# MXAN_5526 UPF0178 protein MXAN_5526 in Myxococcus xanthus [Q1D104]

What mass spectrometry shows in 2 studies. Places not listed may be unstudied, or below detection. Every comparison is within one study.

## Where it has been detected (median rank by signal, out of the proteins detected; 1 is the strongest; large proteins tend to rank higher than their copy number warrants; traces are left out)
  cultured cells [#2300 of 3600 (2 studies, 1700 to 2800)]

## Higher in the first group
  ddiA deletion vs wild type [exponentially growing suspension cultures of Myxococcus xanthus DK1622 in CTT medium]: 1.7x (n=4)
  ddiA deletion vs wild type, both treated with mitomycin C for 5 h [exponentially growing suspension cultures of Myxococcus xanthus DK1622 in CTT medium]: 1.6x (n=4)